== Glycine max C2 domain-containing protein (GLYMA_09G134500) ==

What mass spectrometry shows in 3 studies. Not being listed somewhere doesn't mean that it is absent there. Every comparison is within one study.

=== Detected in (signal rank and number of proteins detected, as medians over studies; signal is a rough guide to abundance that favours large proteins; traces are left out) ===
leaf | rank 970 of 7200 (1 study)
root | rank 1600 of 5500 (1 study)

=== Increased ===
first trifoliate leaves of soybean (Williams 82) seedlings grown hydroponically | low phosphate vs high phosphate | 5.4-fold (n=3)

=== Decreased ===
roots including hypocotyl of 4-day-old soybean seedlings, cultivar Enrei | flooding (2 days) vs non-flooded, in wild type | 1.9-fold (n=3)
roots including hypocotyl of 4-day-old soybean seedlings, flooding-tolerant mutant line | flooding (2 days) vs non-flooded, in mutant line | 1.9-fold (n=3)